Drosophila melanogaster hrg (Poly(A) polymerase)

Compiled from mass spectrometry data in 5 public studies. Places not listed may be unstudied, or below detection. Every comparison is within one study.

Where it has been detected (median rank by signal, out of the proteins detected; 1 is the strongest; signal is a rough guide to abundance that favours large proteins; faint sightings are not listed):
* S2R+ cells; no. 800 of 4200 (1 study)
* larva; no. 3300 of 5100 (2 studies, 2900 to 3600)
* prepupa; no. 4600 of 6900 (1 study)

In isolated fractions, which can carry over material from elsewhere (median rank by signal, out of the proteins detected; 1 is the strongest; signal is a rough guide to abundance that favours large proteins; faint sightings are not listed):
* embryo, nucleus; no. 630 of 3600 (1 study)
* L2-4 cells, chromatin; no. 980 of 3400 (1 study)
* L2-4 cells, soluble nuclear extract; no. 1100 of 3800 (1 study)

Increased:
* POLγ exonuclease-deficient mtDNA mutator vs tamas wild-type control — fat body of third instar Drosophila melanogaster larvae — 2.7-fold (n=4)